Small ribosomal subunit protein uS11m (MRPS11), Homo sapiens [P82912] (entries 1 to 278 of 556)

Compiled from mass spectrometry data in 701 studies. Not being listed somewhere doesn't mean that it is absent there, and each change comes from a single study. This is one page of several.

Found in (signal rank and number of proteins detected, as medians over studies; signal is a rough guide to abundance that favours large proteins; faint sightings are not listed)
- KM12 cells — rank 1000 of 6700 (1 study)
- HEK293A cells — rank 840 of 4400 (1 study)
- induced hepatocytes — rank 1000 of 5900 (1 study)
- PEO1 cells — rank 1200 of 6300 (1 study)
- OV231 cells — rank 1400 of 7200 (1 study)
- VL-17A cells — rank 1300 of 6100 (1 study)
- iPSC-derived endothelial cells — rank 1500 of 6700 (1 study)
- BE(2)-C cells — rank 1600 of 7400 (1 study)
- Flp-In T-REx 293 cells — rank 1700 of 8300 (1 study)
- endothelial colony forming cells — rank 1700 of 8300 (1 study)
- iPSC-derived neurons — rank 1600 of 6900 (5 studies, 1400 to 3000)
- LP-1 cells — rank 1700 of 8100 (1 study)
- mobilized peripheral blood CD34+ cells — rank 1800 of 8300 (1 study)
- aortic endothelial cells — rank 1800 of 8600 (1 study)
- heart — rank 1300 of 4300 (2 studies, 1300 to 1400)
- cardiac organoids — rank 1500 of 5200 (2 studies, 910 to 2000)
- leukemic stem/progenitor cells — rank 1800 of 7800 (1 study)
- mammary xenograft tumor (Homo sapiens with Mus musculus) — rank 1900 of 8100 (1 study)
- brain endothelial cells — rank 1900 of 8500 (1 study)
- lung endothelial cells — rank 1900 of 8500 (1 study)
- SK-N-BE(2)-C cells — rank 1500 of 4700 (1 study)
- kidney endothelial cells — rank 2000 of 8500 (1 study)
- A549-ACE2 cells (Homo sapiens with Severe acute respiratory syndrome-related coronavirus) — rank 1700 of 5700 (1 study)
- neurons — rank 1700 of 5800 (1 study)
- NCI-H292 cells — rank 1800 of 6000 (1 study)
- lung adenocarcinoma cells — rank 1900 of 7100 (2 studies, 1200 to 2600)
- aortic smooth muscle cells — rank 1700 of 5300 (1 study)
- T-REx-293 cells — rank 2200 of 8900 (1 study)
- HEK293 Flp-In cells — rank 2100 of 8400 (1 study)
- double-positive cells — rank 1800 of 5800 (1 study)
- liver endothelial cells — rank 2100 of 8400 (1 study)
- prostate tumor orthograft (Homo sapiens with Mus musculus) — rank 1300 of 3000 (1 study)
- AMO-1 cells — rank 1500 of 3900 (2 studies, 840 to 2100)
- PSN1 cells — rank 2200 of 8900 (1 study)
- cardiac endothelial cells — rank 2200 of 8400 (1 study)
- iPSC-derived astrocytes — rank 2000 of 6800 (4 studies, 1800 to 2100)
- amniotic fluid cells — rank 1300 of 2700 (1 study)
- Ramos cells — rank 1800 of 5500 (4 studies, 1500 to 3000)
- N/TERT-1 keratinocytes — rank 2000 of 6900 (1 study)
- HD-MB03 cells — rank 1600 of 4300 (2 studies, 1200 to 2100)
- MEG-01 cells — rank 2100 of 7300 (2 studies, 1800 to 2500)
- head and neck squamous cell carcinoma tumor — rank 2400 of 9200 (1 study)
- myocardium — rank 2000 of 6000 (1 study)
- fibroblasts (Homo sapiens with Human betaherpesvirus 5) — rank 2100 of 6900 (1 study)
- pancreatic cancer cells — rank 1900 of 5900 (2 studies, 1600 to 2300)
- keratinocytes — rank 1700 of 4300 (3 studies, 1500 to 2100)
- CD8+ CAR-T cells — rank 2000 of 6400 (1 study)
- HepG2 cells — rank 2100 of 6700 (17 studies, middle half 1600 to 2400)
- OPM-2 cells — rank 2300 of 8100 (1 study)
- blood outgrowth endothelial cells — rank 2400 of 8300 (1 study)
- SK-MEL-147 cells — rank 2400 of 8000 (1 study)
- telencephalic organoids — rank 2000 of 5900 (1 study)
- liver metastasis — rank 2200 of 7000 (1 study)
- RPE1 cells — rank 1900 of 5100 (2 studies, 1800 to 2000)
- HUVEC — rank 2200 of 6500 (5 studies, 1300 to 4400)
- HaCaT cells (Homo sapiens with Human alphaherpesvirus 1) — rank 2100 of 5800 (1 study)
- A2780 cells — rank 2300 of 7300 (3 studies, 1800 to 2500)
- iPSC-derived cardiomyocytes — rank 2100 of 6100 (6 studies, 1600 to 2900)
- CuFi-5 cells — rank 1700 of 3700 (1 study)
- iPSC-derived macrophages — rank 2000 of 5300 (3 studies, 1300 to 2500)
- microglia — rank 2300 of 7200 (1 study)
- Flp-In 293 cells — rank 2400 of 7700 (1 study)
- skin tumor — rank 2200 of 6500 (1 study)
- trophectoderm-like cells — rank 2600 of 8600 (1 study)
- H441 cells — rank 2500 of 7700 (2 studies, 2300 to 2700)
- MelJuSo cells — rank 2300 of 6700 (1 study)
- CD4+ T cells — rank 2500 of 7700 (2 studies, 2400 to 2600)
- HEK293 cells — rank 2400 of 6900 (35 studies, middle half 1800 to 3100)
- prostate cancer cells — rank 2600 of 8400 (2 studies, 1900 to 3300)
- HPAF-II cells — rank 1300 of 1900 (1 study)
- NCI-H660 cells — rank 2800 of 9500 (1 study)
- HMC3 cells — rank 2600 of 8100 (2 studies, 1300 to 3900)
- OMM2.3 cells — rank 1700 of 3300 (1 study)
- jejunal enterocytes — rank 2300 of 6200 (1 study)
- BLM cells — rank 2600 of 7700 (1 study)
- MD55A3 cells — rank 2600 of 7700 (1 study)
- soleus muscle — rank 1800 of 3600 (1 study)
- epithelial cells — rank 1600 of 2900 (1 study)
- AML cells — rank 2300 of 6300 (2 studies, 1800 to 2800)
- Huh7 cells (Homo sapiens with MERS coronavirus) — rank 2400 of 6900 (1 study)
- SCC-25 cells — rank 1700 of 3300 (1 study)
- HepaRG cells — rank 1300 of 1800 (1 study)
- NCI-H2030 cells — rank 2200 of 5600 (2 studies, 1700 to 2800)
- RH36 cells — rank 2000 of 4300 (1 study)
- proximal tubular epithelial cells — rank 2400 of 6400 (1 study)
- skeletal muscle — rank 2000 of 4200 (5 studies, 1300 to 3400)
- glioma stem cells — rank 2500 of 7000 (3 studies, 2200 to 4600)
- Jurkat cells — rank 2500 of 6800 (11 studies, middle half 2200 to 3000)
- A375R cells — rank 2300 of 5600 (1 study)
- BT40 cells — rank 2100 of 4600 (1 study)
- RKO cells — rank 2500 of 6600 (4 studies, 1700 to 3900)
- H1299 cells — rank 2600 of 7500 (2 studies, 1800 to 3500)
- valve interstitial cells — rank 2700 of 7600 (1 study)
- HSC-6 cells — rank 1700 of 3200 (1 study)
- T47D cells — rank 2300 of 5600 (5 studies, 1600 to 4700)
- MCF10A cells — rank 2500 of 6800 (6 studies, 1400 to 3300)
- LGG275 astrocytoma cells — rank 2200 of 5300 (1 study)
- hippocampal graft (Homo sapiens with Mus musculus) — rank 2700 of 7600 (1 study)
- Calu-3 cells — rank 2700 of 7400 (2 studies, 1800 to 3500)
- A549-ACE2 cells (Homo sapiens with Severe acute respiratory syndrome coronavirus 2) — rank 2400 of 5700 (3 studies, 1700 to 3000)
- SK-OV-3 cells — rank 1500 of 2400 (2 studies, 410 to 2700)
- kidney cortex — rank 2500 of 6200 (1 study)
- A549-ACE2 cells — rank 2400 of 5700 (3 studies, 1800 to 2900)
- skin fibroblasts — rank 2400 of 5700 (3 studies, 1600 to 3100)
- colon — rank 2100 of 4400 (2 studies, 560 to 3600)
- left ventricle — rank 2400 of 5600 (4 studies, 1800 to 3000)
- fibroblasts — rank 2600 of 6800 (5 studies, 1400 to 4500)
- colorectal cancer organoids — rank 2500 of 6400 (1 study)
- iPSC-derived myoblasts — rank 2400 of 5700 (1 study)
- AC16 cells — rank 2500 of 6500 (2 studies, 2200 to 2900)
- right atrium — rank 2300 of 5200 (2 studies, 2100 to 2500)
- skeletal muscle myotubes — rank 1800 of 3300 (1 study)
- T2 cells — rank 2200 of 4700 (1 study)
- embryonic stem cells — rank 2700 of 7200 (5 studies, 1400 to 6000)
- EA.hy926 cells — rank 2800 of 7900 (2 studies, 1500 to 4200)
- SEM cells — rank 2900 of 8100 (1 study)
- skin organoid epidermis — rank 2700 of 7100 (1 study)
- OV81.2 cells — rank 2800 of 7200 (1 study)
- SW480 cells — rank 2900 of 7900 (5 studies, 1400 to 4200)
- MCF-7 cells — rank 2600 of 6400 (19 studies, middle half 2400 to 3900)
- cholangiocytes — rank 2800 of 7500 (1 study)
- SNU-387 cells — rank 2600 of 6300 (2 studies, 2300 to 2900)
- MDA-MB-415 cells — rank 2100 of 4000 (1 study)
- LNCaP cells — rank 2600 of 6300 (5 studies, 1500 to 3300)
- SK-N-BE(2) cells — rank 2700 of 6600 (2 studies, 2500 to 2800)
- interventricular septum — rank 2500 of 5400 (1 study)
- Huh7 cells — rank 2900 of 7400 (9 studies, middle half 1900 to 3800)
- HT-29 cells — rank 3000 of 8300 (4 studies, 1500 to 3600)
- SW620 cells — rank 2800 of 7200 (2 studies, 2700 to 3000)
- limbal epithelial stem cells — rank 2100 of 4100 (1 study)
- SW1463 cells — rank 3100 of 8600 (1 study)
- glioblastoma stem cells — rank 1700 of 2500 (1 study)
- SK-BR-3 cells — rank 2500 of 5600 (3 studies, 2000 to 4000)
- HMEC-1 cells — rank 2000 of 3300 (1 study)
- epidermis of skin equivalent — rank 2100 of 3700 (1 study)
- jejunal enteroids — rank 2800 of 6700 (1 study)
- diffuse intrinsic pontine glioma cells — rank 2000 of 3300 (1 study)
- U-87 MG cells — rank 3100 of 7900 (2 studies, 2300 to 3800)
- QBI-293 cells — rank 2900 of 7000 (1 study)
- TIG-3 cells — rank 2800 of 6700 (1 study)
- HAP1 cells — rank 2900 of 7100 (9 studies, middle half 2600 to 3400)
- TEX cells — rank 2900 of 6800 (1 study)
- Huh7 cells (Homo sapiens with Severe acute respiratory syndrome coronavirus 2) — rank 3000 of 7600 (1 study)
- QH cells — rank 2100 of 3500 (1 study)
- THP-1 cells — rank 2700 of 6100 (8 studies, middle half 2300 to 3200)
- A431 cells — rank 3100 of 7900 (3 studies, 2700 to 3500)
- HEK293T cells — rank 2600 of 5600 (33 studies, middle half 1900 to 3100)
- Panc 10.05 cells — rank 2600 of 5500 (1 study)
- K562 cells — rank 2800 of 6500 (14 studies, middle half 2500 to 3400)
- A549 cells (Homo sapiens with Influenza A virus) — rank 3000 of 7100 (4 studies, 2200 to 3100)
- MCF7-TR cells — rank 2000 of 3100 (1 study)
- HL-60 cells — rank 2700 of 5700 (3 studies, 2500 to 3300)
- JHOC-5 cells — rank 2900 of 6900 (2 studies, 2300 to 3500)
- induced pluripotent stem cells — rank 3100 of 7800 (13 studies, middle half 1500 to 3400)
- pluripotent stem cells — rank 2600 of 5600 (1 study)
- HMy2.C1R cells — rank 3100 of 7700 (1 study)
- right atrial appendage — rank 2200 of 3900 (1 study)
- Caco-2 cells — rank 2900 of 6800 (3 studies, 2400 to 3900)
- gingival fibroblasts (Homo sapiens with Human alphaherpesvirus 1) — rank 2500 of 5200 (1 study)
- LPS141 cells — rank 3200 of 8200 (1 study)
- 293T cells — rank 3100 of 7600 (1 study)
- HBEC3-KT cells — rank 2400 of 4600 (1 study)
- neural stem cells — rank 3300 of 8400 (2 studies, 3200 to 3300)
- KURAMOCHI cells — rank 2500 of 5100 (1 study)
- WM239A cells — rank 3000 of 7200 (1 study)
- urothelial cells — rank 3100 of 7500 (1 study)
- HPAC cells — rank 2800 of 6100 (1 study)
- bronchial epithelial cells (Homo sapiens with Severe acute respiratory syndrome coronavirus 2) — rank 2600 of 5400 (1 study)
- glioblastoma cells — rank 3000 of 7200 (3 studies, 2900 to 3700)
- HT-1080 cells — rank 2900 of 6600 (4 studies, 2100 to 3600)
- MDA-MB-468 cells — rank 2600 of 5400 (4 studies, 2000 to 3900)
- RD cells — rank 3200 of 7700 (2 studies, 2300 to 4000)
- SK-MEL-28 cells — rank 3000 of 7000 (2 studies, 2000 to 4000)
- urothelial cells (Homo sapiens with BK polyomavirus) — rank 3100 of 7500 (1 study)
- gastric cancer cell lines — rank 3100 of 7500 (1 study)
- 293T cells (Homo sapiens with Severe acute respiratory syndrome coronavirus 2) — rank 3200 of 7600 (1 study)
- HSMM-C3 cells — rank 2300 of 4100 (1 study)
- bronchial epithelial cells (Homo sapiens with Severe acute respiratory syndrome-related coronavirus) — rank 2700 of 5400 (1 study)
- bladder cancer cell lines — rank 2500 of 4900 (1 study)
- bronchial epithelial cells — rank 2500 of 4600 (2 studies, 2200 to 2700)
- ChiPS4 cells — rank 2300 of 3900 (1 study)
- intracellular in epithelial cells (Pseudomonas aeruginosa with Homo sapiens) — rank 2400 of 4200 (1 study)
- 22Rv1 cells — rank 2600 of 5100 (4 studies, 1600 to 3200)
- rectal cancer — rank 2300 of 4000 (1 study)
- MM.1S cells — rank 2800 of 5600 (8 studies, middle half 2000 to 4000)
- A375 cells — rank 2800 of 5800 (7 studies, 1400 to 3100)
- heart left ventricle — rank 3000 of 6800 (2 studies, 2800 to 3300)
- left atrium — rank 2700 of 5300 (1 study)
- NCI-H1975 cells — rank 3300 of 7900 (1 study)
- colon goblet cells — rank 3100 of 6800 (1 study)
- SH-SY5Y cells — rank 3200 of 7500 (10 studies, middle half 2800 to 4000)
- cancer cell lines — rank 3100 of 6900 (2 studies, 1700 to 4500)
- hTERT RPE-1 cells — rank 3300 of 7800 (2 studies, 3100 to 3500)
- RPMI-8226 cells — rank 2900 of 6200 (2 studies, 2600 to 3300)
- A673 cells — rank 2900 of 5900 (2 studies, 2800 to 2900)
- RERF-LC-KJ cells — rank 2100 of 3300 (1 study)
- LS174T cells — rank 2900 of 6000 (1 study)
- brain microvascular endothelial cells — rank 3000 of 6500 (2 studies, 2800 to 3300)
- SW480 and SW620 cells — rank 2300 of 3700 (1 study)
- cultured breast cell line — rank 3100 of 6900 (1 study)
- umbilical vein endothelial cells — rank 3000 of 6200 (2 studies, 2800 to 3100)
- iPSC-derived cardiac cells — rank 3100 of 6800 (1 study)
- OVCAR-3 cells — rank 3500 of 8700 (2 studies, 2600 to 4400)
- GSC456 glioblastoma stem cells — rank 3200 of 7000 (1 study)
- OCI-AML5 cells — rank 2900 of 5900 (1 study)
- breast — rank 2900 of 5900 (1 study)
- BT-474 cells — rank 3000 of 6100 (3 studies, 2900 to 3000)
- prostate cancer organoids — rank 3200 of 7100 (1 study)
- induced neurons — rank 3300 of 7600 (3 studies, 3200 to 3700)
- EGI-1 cells — rank 2900 of 5800 (1 study)
- PC-3 cells — rank 3100 of 6900 (7 studies, 1800 to 4300)
- breast tumor — rank 2600 of 4600 (3 studies, 880 to 3400)
- MOLM-13 cells — rank 3300 of 7600 (2 studies, 3200 to 3400)
- EBC-1 cells — rank 3200 of 7100 (1 study)
- DLD-1 cells — rank 3000 of 6400 (4 studies, 1700 to 4000)
- MV4-11 cells — rank 3100 of 6700 (5 studies, 2200 to 4300)
- SK-HEP-1 cells — rank 2300 of 3600 (1 study)
- brown adipocytes — rank 2100 of 3100 (1 study)
- DU145 cells — rank 3000 of 6200 (2 studies, 2900 to 3100)
- iPSC-derived midbrain dopaminergic neurons — rank 3200 of 6800 (2 studies, 2300 to 4000)
- patient-derived tumoroids — rank 3100 of 6600 (1 study)
- neural progenitor cells — rank 3300 of 7300 (3 studies, 2100 to 3700)
- A549 cells — rank 3100 of 6500 (24 studies, middle half 2300 to 3900)
- OVSAHO cells — rank 2700 of 5000 (1 study)
- coronary artery endothelial cells — rank 2700 of 4800 (2 studies, 2500 to 2900)
- cardiac fibroblasts — rank 2400 of 3900 (1 study)
- JeKo-1 cells — rank 2900 of 5500 (1 study)
- kidney tubular epithelial cells — rank 3700 of 9200 (1 study)
- HCT116 cells — rank 3000 of 6000 (21 studies, middle half 2200 to 3400)
- enteroids — rank 3100 of 6300 (1 study)
- BT-20 cells — rank 3100 of 6000 (2 studies, 2100 to 4000)
- SK-N-SH cells — rank 2300 of 3300 (1 study)
- mesenchymal stem cells — rank 3300 of 6900 (2 studies, 2600 to 4000)
- SNU-C5 cells (Homo sapiens with Escherichia coli) — rank 3800 of 9100 (1 study)
- A549 cells (Homo sapiens with Influenza B virus) — rank 2900 of 5300 (1 study)
- CaOV3 cells — rank 2800 of 5000 (1 study)
- HaCaT cells — rank 3400 of 7100 (4 studies, 2100 to 4700)
- PLB-985 cells — rank 3100 of 5900 (1 study)
- jejunal mucosa — rank 3200 of 6400 (1 study)
- kidney — rank 2300 of 3400 (4 studies, 1700 to 3200)
- 1321N1 cells — rank 4200 of 11000 (1 study)
- U2OS cells — rank 3500 of 7600 (7 studies, 2000 to 4300)
- MIA PaCa-2 cells — rank 3300 of 6800 (3 studies, 2600 to 3500)
- LS180 cells — rank 4200 of 11000 (1 study)
- colon organoids — rank 3500 of 7500 (1 study)
- craniopharyngioma — rank 2400 of 3600 (1 study)
- SNU-C5 cells — rank 3600 of 8000 (1 study)
- A-498 cells — rank 3500 of 7400 (1 study)
- HCC1937 cells — rank 2600 of 4100 (1 study)
- ovarian carcinoma — rank 2700 of 4400 (1 study)
- A549 cells (Homo sapiens with Severe acute respiratory syndrome coronavirus 2) — rank 2700 of 4500 (3 studies, 1800 to 4000)
- LM3 cells — rank 2900 of 5300 (1 study)
- IGROV1 cells — rank 2900 of 5200 (1 study)
- RCC4 cells — rank 3300 of 6300 (1 study)
- THP-1 macrophages — rank 3100 of 5500 (3 studies, 2800 to 3100)
- Ishikawa cells — rank 2600 of 3900 (1 study)
- pancreatic cancer cell lines — rank 2400 of 3500 (1 study)
- iPSC-derived astrocytes (Homo sapiens with JC polyomavirus) — rank 3600 of 7600 (1 study)
- SK-N-SH cells (Homo sapiens with Severe acute respiratory syndrome coronavirus 2) — rank 2800 of 4600 (1 study)
- endometrium — rank 2600 of 4000 (1 study)
- granulosa cells — rank 3200 of 5700 (1 study)
- OE33 cells — rank 2500 of 3700 (1 study)
- DKFZ-BT40 cells — rank 3100 of 5600 (1 study)
- KG-1 cells — rank 3300 of 6000 (1 study)
- cultured adipocytes — rank 3300 of 6000 (1 study)
- 2-cell embryo — rank 3300 of 6100 (1 study)
- CD34+ hematopoietic stem/progenitor cells — rank 3500 of 7000 (1 study)
- kidney tubules — rank 3000 of 5000 (1 study)
- HFFF-TERT fibroblasts (Homo sapiens with Human betaherpesvirus 5) — rank 3500 of 7000 (2 studies, 3300 to 3800)
- H460 cells — rank 2900 of 4800 (2 studies, 2100 to 3700)
- KM12L4a cells — rank 3200 of 5600 (1 study)
- renal proximal tubular epithelial cells (Homo sapiens with BK polyomavirus) — rank 3700 of 7500 (1 study)
- SIG-M5 cells — rank 3200 of 5800 (1 study)
- stem cell-derived cerebral organoids — rank 3200 of 5600 (1 study)
- KG-1a cells — rank 3300 of 6000 (1 study)
- AGS cells — rank 3100 of 5300 (3 studies, 2500 to 3200)
- hepatocytes — rank 3100 of 5200 (2 studies)
- bone marrow plasma cells — rank 3000 of 4900 (2 studies, 1900 to 4100)